**Protein content of normal human liver collected at autopsy (1 to 247 of 2476)**

Histologically normal liver was obtained at autopsy, and tissue from several donors was pooled before label-free LC-MS/MS. Hepatocytes carry out alcohol and drug metabolism, ammonia detoxification through the urea cycle, and many pathways of amino acid, lipid and carbohydrate metabolism.

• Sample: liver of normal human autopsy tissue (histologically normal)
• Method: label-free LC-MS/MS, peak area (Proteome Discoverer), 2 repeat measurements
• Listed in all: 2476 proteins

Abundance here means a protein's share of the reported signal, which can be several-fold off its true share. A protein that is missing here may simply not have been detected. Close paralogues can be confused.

| gene | name | share (%) |
| --- | --- | --- |
| HBB | Hemoglobin subunit beta | 4.1 |
| ADH1B | All-trans-retinol dehydrogenase [NAD(+)] ADH1B | 3.6 |
| ADH1C | Alcohol dehydrogenase 1C | 3.4 |
| HBD | Hemoglobin subunit delta | 2.6 |
| HBA1 | Hemoglobin subunit alpha | 2.2 |
| ALB | Albumin | 2.2 |
| CPS1 | Carbamoyl-phosphate synthase [ammonia], mitochondrial | 2 |
| ADH1A | Alcohol dehydrogenase 1A | 1.9 |
| CES1 | Liver carboxylesterase 1 | 1.7 |
| ACTB | Actin, cytoplasmic 1 | 1.4 |
| ALDH2 | Aldehyde dehydrogenase, mitochondrial | 0.96 |
| ACTA2 | Actin, aortic smooth muscle | 0.95 |
| ADH4 | All-trans-retinol dehydrogenase [NAD(+)] ADH4 | 0.92 |
| ALDH1A1 | Aldehyde dehydrogenase 1A1 | 0.86 |
| ALDOB | Fructose-bisphosphate aldolase B | 0.8 |
| GSTA1 | Glutathione S-transferase A1 | 0.75 |
| ACTBL2 | Beta-actin-like protein 2 | 0.7 |
| SOD1 | Superoxide dismutase [Cu-Zn] | 0.68 |
| GAPDH | Glyceraldehyde-3-phosphate dehydrogenase | 0.67 |
| BHMT | Betaine--homocysteine S-methyltransferase 1 | 0.67 |
| PEBP1 | Phosphatidylethanolamine-binding protein 1 | 0.65 |
| HMGCS2 | Hydroxymethylglutaryl-CoA synthase, mitochondrial | 0.62 |
| CYB5A | Cytochrome b5 | 0.61 |
| GLUD1 | Glutamate dehydrogenase 1, mitochondrial | 0.59 |
| GLUD2 | Glutamate dehydrogenase 2, mitochondrial | 0.48 |
| ACAT1 | Acetyl-CoA acetyltransferase, mitochondrial | 0.47 |
| EPHX1 | Epoxide hydrolase 1 | 0.42 |
| ATP5F1B | ATP synthase F(1) complex subunit beta, mitochondrial | 0.41 |
| AGXT | Alanine--glyoxylate aminotransferase | 0.41 |
| HADHA | Trifunctional enzyme subunit alpha, mitochondrial | 0.39 |
| DCXR | L-xylulose reductase | 0.38 |
| H2AC20 | Histone H2A type 2-C | 0.38 |
| H4C1 | Histone H4 | 0.38 |
| UGP2 | UTP--glucose-1-phosphate uridylyltransferase | 0.38 |
| BHMT2 | S-methylmethionine--homocysteine S-methyltransferase BHMT2 | 0.37 |
| H2AC6 | Histone H2A type 1-C | 0.36 |
| SORD | Sorbitol dehydrogenase | 0.36 |
| HSPA5 | Endoplasmic reticulum chaperone BiP | 0.36 |
| ALDH4A1 | Delta-1-pyrroline-5-carboxylate dehydrogenase, mitochondrial | 0.34 |
| ACAA2 | 3-ketoacyl-CoA thiolase, mitochondrial | 0.34 |
| EEF1A1 | Elongation factor 1-alpha 1 | 0.33 |
| P4HB | Protein disulfide-isomerase | 0.33 |
| MDH2 | Malate dehydrogenase, mitochondrial | 0.32 |
| ACSL1 | Long-chain-fatty-acid--CoA ligase 1 | 0.31 |
| TST | Thiosulfate sulfurtransferase | 0.31 |
| H2AZ1 | Histone H2A.Z | 0.3 |
| PRDX1 | Peroxiredoxin-1 | 0.29 |
| H2BC1 | Histone H2B type 1-A | 0.29 |
| ALDH1B1 | Aldehyde dehydrogenase X, mitochondrial | 0.28 |
| H2BC12 | Histone H2B type 1-K | 0.28 |
| GSTM4 | Glutathione S-transferase Mu 4 | 0.28 |
| ATP5F1A | ATP synthase F(1) complex subunit alpha, mitochondrial | 0.27 |
| ARG1 | Arginase-1 | 0.27 |
| FASN | Fatty acid synthase | 0.27 |
| ECHS1 | Enoyl-CoA hydratase, mitochondrial | 0.27 |
| DECR1 | 2,4-dienoyl-CoA reductase [(3E)-enoyl-CoA-producing], mitochondrial | 0.27 |
| PRDX2 | Peroxiredoxin-2 | 0.27 |
| ENO1 | Alpha-enolase | 0.26 |
| H2AX | Histone H2AX | 0.26 |
| SULT2A1 | Sulfotransferase 2A1 | 0.26 |
| GSTM1 | Glutathione S-transferase Mu 1 | 0.25 |
| TPI1 | Triosephosphate isomerase | 0.25 |
| KRT8 | Keratin, type II cytoskeletal 8 | 0.24 |
| ALDH1L1 | Cytosolic 10-formyltetrahydrofolate dehydrogenase | 0.24 |
| EEF1A2 | Elongation factor 1-alpha 2 | 0.24 |
| HSP90B1 | Endoplasmin | 0.23 |
| HSPD1 | 60 kDa heat shock protein, mitochondrial | 0.23 |
| TUBA1C | Tubulin alpha-1C chain | 0.22 |
| ABAT | 4-aminobutyrate aminotransferase, mitochondrial | 0.22 |
| FBP1 | Fructose-1,6-bisphosphatase 1 | 0.22 |
| CAT | Catalase | 0.22 |
| H2BC26 | Histone H2B type 3-B | 0.22 |
| ASS1 | Argininosuccinate synthase | 0.22 |
| ADH6 | Alcohol dehydrogenase 6 | 0.21 |
| TUBA4A | Tubulin alpha-4A chain | 0.21 |
| TUBA8 | Tubulin alpha-8 chain | 0.21 |
| AKR7A3 | Aldo-keto reductase family 7 member A3 | 0.21 |
| ALDH6A1 | Methylmalonate-semialdehyde/malonate-semialdehyde dehydrogenase [acylating], mitochondrial | 0.2 |
| GSTM5 | Glutathione S-transferase Mu 5 | 0.2 |
| ECH1 | Delta(3,5)-Delta(2,4)-dienoyl-CoA isomerase, mitochondrial | 0.2 |
| FABP1 | Fatty acid-binding protein, liver | 0.2 |
| HADHB | Trifunctional enzyme subunit beta, mitochondrial | 0.2 |
| TKFC | Triokinase/FMN cyclase | 0.19 |
| GOT2 | Aspartate aminotransferase, mitochondrial | 0.19 |
| H2AC21 | Histone H2A type 2-B | 0.19 |
| TUBA3D | Tubulin alpha-3D chain | 0.19 |
| PPIA | Peptidyl-prolyl cis-trans isomerase A | 0.19 |
| LDHA | L-lactate dehydrogenase A chain | 0.19 |
| PGK1 | Phosphoglycerate kinase 1 | 0.19 |
| GRHPR | Glyoxylate reductase/hydroxypyruvate reductase | 0.18 |
| ACADSB | Short/branched chain specific acyl-CoA dehydrogenase, mitochondrial | 0.18 |
| ALDH1A3 | Retinaldehyde dehydrogenase 3 | 0.18 |
| AKR1C1 | Aldo-keto reductase family 1 member C1 | 0.18 |
| HSD17B13 | 17-beta-hydroxysteroid dehydrogenase 13 | 0.18 |
| HSPE1 | 10 kDa heat shock protein, mitochondrial | 0.18 |
| HSPA8 | Heat shock cognate 71 kDa protein | 0.17 |
| TF | Serotransferrin | 0.17 |
| FTCD | Formimidoyltransferase-cyclodeaminase | 0.17 |
| PPIB | Peptidyl-prolyl cis-trans isomerase B | 0.17 |
| HSPA2 | Heat shock-related 70 kDa protein 2 | 0.17 |
| AKR1C3 | Aldo-keto reductase family 1 member C3 | 0.17 |
| LDHC | L-lactate dehydrogenase C chain | 0.17 |
| PRDX6 | Peroxiredoxin-6 | 0.16 |
| IGHG1 | Immunoglobulin heavy constant gamma 1 | 0.16 |
| H3-3A | Histone H3.3 | 0.16 |
| H3C15 | Histone H3.2 | 0.16 |
| UGT2B7 | UDP-glucuronosyltransferase 2B7 | 0.16 |
| GATM | Glycine amidinotransferase, mitochondrial | 0.16 |
| CALR | Calreticulin | 0.16 |
| SLC25A5 | ADP/ATP translocase 2 | 0.16 |
| SLC25A6 | ADP/ATP translocase 3 | 0.16 |
| CYP2E1 | Cytochrome P450 2E1 | 0.16 |
| AKR1C2 | Aldo-keto reductase family 1 member C2 | 0.16 |
| SLC25A31 | ADP/ATP translocase 4 | 0.16 |
| SLC25A4 | ADP/ATP translocase 1 | 0.16 |
| HAO1 | 2-Hydroxyacid oxidase 1 | 0.15 |
| ENO3 | Beta-enolase | 0.15 |
| HSD17B4 | Peroxisomal multifunctional enzyme type 2 | 0.15 |
| FH | Fumarate hydratase, mitochondrial | 0.15 |
| ACAA1 | 3-ketoacyl-CoA thiolase, peroxisomal | 0.15 |
| ETFA | Electron transfer flavoprotein subunit alpha, mitochondrial | 0.15 |
| HSP90AA1 | Heat shock protein HSP 90-alpha | 0.15 |
| ETFB | Electron transfer flavoprotein subunit beta | 0.14 |
| TMT1A | Thiol S-methyltransferase TMT1A | 0.14 |
| MIF | Macrophage migration inhibitory factor | 0.14 |
| AKR1C4 | Aldo-keto reductase family 1 member C4 | 0.14 |
| PDIA3 | Protein disulfide-isomerase A3 | 0.14 |
| EHHADH | Peroxisomal bifunctional enzyme | 0.14 |
| ACTN4 | Alpha-actinin-4 | 0.14 |
| IDH2 | Isocitrate dehydrogenase [NADP], mitochondrial | 0.14 |
| TUBB | Tubulin beta chain | 0.14 |
| ANXA6 | Annexin A6 | 0.14 |
| SHMT1 | Serine hydroxymethyltransferase, cytosolic | 0.14 |
| IDH1 | Isocitrate dehydrogenase [NADP] cytoplasmic | 0.14 |
| HMGCL | Hydroxymethylglutaryl-CoA lyase, mitochondrial | 0.14 |
| DDT | D-dopachrome decarboxylase | 0.14 |
| TUBB4B | Tubulin beta-4B chain | 0.14 |
| ACTN1 | Alpha-actinin-1 | 0.13 |
| HMGCS1 | Hydroxymethylglutaryl-CoA synthase, cytoplasmic | 0.13 |
| TUBB2A | Tubulin beta-2A chain | 0.13 |
| TUBB2B | Tubulin beta-2B chain | 0.13 |
| TUBB4A | Tubulin beta-4A chain | 0.13 |
| ACO1 | Cytoplasmic aconitate hydratase | 0.13 |
| HSP90AB1 | Heat shock protein HSP 90-beta | 0.13 |
| MAT1A | S-adenosylmethionine synthase isoform type-1 | 0.13 |
| HSPA1L | Heat shock 70 kDa protein 1-like | 0.13 |
| SELENBP1 | Methanethiol oxidase | 0.13 |
| MDH1 | Malate dehydrogenase, cytoplasmic | 0.13 |
| HSPA1B | Heat shock 70 kDa protein 1B | 0.13 |
| ALDH1A2 | Retinal dehydrogenase 2 | 0.13 |
| PDIA6 | Protein disulfide-isomerase A6 | 0.13 |
| HSPA6 | Heat shock 70 kDa protein 6 | 0.13 |
| ETFDH | Electron transfer flavoprotein-ubiquinone oxidoreductase, mitochondrial | 0.12 |
| HP | Haptoglobin | 0.12 |
| CALM2 | Calmodulin-2 | 0.12 |
| PRDX3 | Thioredoxin-dependent peroxide reductase, mitochondrial | 0.12 |
| CA2 | Carbonic anhydrase 2 | 0.12 |
| CBR1 | Carbonyl reductase [NADPH] 1 | 0.11 |
| CAD | Multifunctional protein CAD | 0.11 |
| CBR3 | Carbonyl reductase [NADPH] 3 | 0.11 |
| RPLP2 | Large ribosomal subunit protein P2 | 0.11 |
| ACADM | Medium-chain specific acyl-CoA dehydrogenase, mitochondrial | 0.11 |
| ENO2 | Gamma-enolase | 0.11 |
| HPR | Haptoglobin-related protein | 0.11 |
| CYP2C9 | Cytochrome P450 2C9 | 0.11 |
| PGM1 | Phosphoglucomutase-1 | 0.11 |
| ACY1 | Aminoacylase-1 | 0.11 |
| AKR1A1 | Aldo-keto reductase family 1 member A1 | 0.11 |
| ACADVL | Very long-chain specific acyl-CoA dehydrogenase, mitochondrial | 0.11 |
| UGT2B4 | UDP-glucuronosyltransferase 2B4 | 0.11 |
| RDH16 | Retinol dehydrogenase 16 | 0.1 |
| PYGL | Glycogen phosphorylase, liver form | 0.1 |
| KRT18 | Keratin, type I cytoskeletal 18 | 0.1 |
| RIDA | 2-iminobutanoate/2-iminopropanoate deaminase | 0.1 |
| MGST2 | Microsomal glutathione S-transferase 2 | 0.1 |
| MTHFD1 | C-1-tetrahydrofolate synthase, cytoplasmic | 0.1 |
| MTTP | Microsomal triglyceride transfer protein large subunit | 0.1 |
| ANXA4 | Annexin A4 | 0.1 |
| ALDH1L2 | Mitochondrial 10-formyltetrahydrofolate dehydrogenase | 0.1 |
| FMO3 | Flavin-containing monooxygenase 3 | 0.1 |
| HSPA9 | Stress-70 protein, mitochondrial | 0.1 |
| MPST | 3-mercaptopyruvate sulfurtransferase | 0.1 |
| HADH | Hydroxyacyl-coenzyme A dehydrogenase, mitochondrial | 0.096 |
| APOA1 | Apolipoprotein A-I | 0.095 |
| GOT1 | Aspartate aminotransferase, cytoplasmic | 0.095 |
| HSDL2 | Hydroxysteroid dehydrogenase-like protein 2 | 0.095 |
| PKLR | Pyruvate kinase PKLR | 0.093 |
| HPD | 4-hydroxyphenylpyruvate dioxygenase | 0.093 |
| SLC25A13 | Electrogenic aspartate/glutamate antiporter SLC25A13, mitochondrial | 0.093 |
| RPSA | Small ribosomal subunit protein uS2 | 0.093 |
| PDIA4 | Protein disulfide-isomerase A4 | 0.091 |
| KRT79 | Keratin, type II cytoskeletal 79 | 0.09 |
| GPI | Glucose-6-phosphate isomerase | 0.09 |
| GPD1 | Glycerol-3-phosphate dehydrogenase [NAD(+)], cytoplasmic | 0.09 |
| PRDX5 | Peroxiredoxin-5, mitochondrial | 0.089 |
| HPX | Hemopexin | 0.088 |
| VIM | Vimentin | 0.088 |
| GSTO1 | Glutathione S-transferase omega-1 | 0.088 |
| CES2 | Cocaine esterase | 0.087 |
| PHB1 | Prohibitin 1 | 0.087 |
| ADH5 | Alcohol dehydrogenase class-3 | 0.085 |
| HINT2 | Adenosine 5'-monophosphoramidase HINT2 | 0.084 |
| ACSM2B | Acyl-coenzyme A synthetase ACSM2B, mitochondrial | 0.084 |
| ACSM2A | Acyl-coenzyme A synthetase ACSM2A, mitochondrial | 0.084 |
| PGAM2 | Phosphoglycerate mutase 2 | 0.083 |
| UGDH | UDP-glucose 6-dehydrogenase | 0.081 |
| PGAM1 | Phosphoglycerate mutase 1 | 0.081 |
| YWHAZ | 14-3-3 protein zeta/delta | 0.081 |
| YWHAE | 14-3-3 protein epsilon | 0.081 |
| NIPSNAP1 | Protein NipSnap homolog 1 | 0.08 |
| NADK2 | NAD kinase 2, mitochondrial | 0.08 |
| BDH1 | D-beta-hydroxybutyrate dehydrogenase, mitochondrial | 0.079 |
| MYL6B | Myosin light chain 6B | 0.079 |
| FBP2 | Fructose-1,6-bisphosphatase isozyme 2 | 0.078 |
| PTGR1 | Prostaglandin reductase 1 | 0.078 |
| HSD17B6 | 17-beta-hydroxysteroid dehydrogenase type 6 | 0.078 |
| SLC27A5 | Long-chain fatty acid transport protein 5 | 0.076 |
| MGST1 | Microsomal glutathione S-transferase 1 | 0.076 |
| AOX1 | Aldehyde oxidase | 0.076 |
| RPS5 | Small ribosomal subunit protein uS7 | 0.075 |
| SULT1A1 | Sulfotransferase 1A1 | 0.075 |
| PHB2 | Prohibitin-2 | 0.075 |
| ALDH7A1 | Alpha-aminoadipic semialdehyde dehydrogenase | 0.074 |
| IGHG4 | Immunoglobulin heavy constant gamma 4 | 0.074 |
| RPN1 | Dolichyl-diphosphooligosaccharide--protein glycosyltransferase subunit 1 | 0.073 |
| EPHX2 | Bifunctional epoxide hydrolase 2 | 0.073 |
| ASL | Argininosuccinate lyase | 0.073 |
| GLYAT | Glycine N-acyltransferase | 0.073 |
| CYP2A6 | Cytochrome P450 2A6 | 0.073 |
| MT1G | Metallothionein-1G | 0.072 |
| RPLP1 | Large ribosomal subunit protein P1 | 0.072 |
| CRYZ | Quinone oxidoreductase | 0.072 |
| H1-4 | Histone H1.4 | 0.072 |
| H1-3 | Histone H1.3 | 0.072 |
| COMT | Catechol O-methyltransferase | 0.071 |
| ANXA2 | Annexin A2 | 0.071 |
| TUBB6 | Tubulin beta-6 chain | 0.07 |
| MYH9 | Myosin-9 | 0.07 |
| IGHG3 | Immunoglobulin heavy constant gamma 3 | 0.069 |
| HSD17B10 | 3-hydroxyacyl-CoA dehydrogenase type-2 | 0.068 |
| ALDH3A2 | Aldehyde dehydrogenase family 3 member A2 | 0.068 |
| ALDH9A1 | 4-trimethylaminobutyraldehyde dehydrogenase | 0.068 |
| IGKC | Immunoglobulin kappa constant | 0.067 |
| PFN1 | Profilin-1 | 0.067 |
| FGB | Fibrinogen beta chain | 0.067 |
| SUCLG2 | Succinate--CoA ligase [GDP-forming] subunit beta, mitochondrial | 0.067 |
| A2M | Alpha-2-macroglobulin | 0.066 |

Hepatocyte enzymes dominate the list. These include the alcohol dehydrogenases ADH1A, ADH1B and ADH1C and ADH4, mitochondrial carbamoyl-phosphate synthase (CPS1, the first urea-cycle step), carboxylesterase 1, aldolase B, and betaine-homocysteine methyltransferase. Ketogenic HMGCS2 and several fatty acid oxidation enzymes are also high. Hemoglobin reflects blood retained in this highly perfused organ.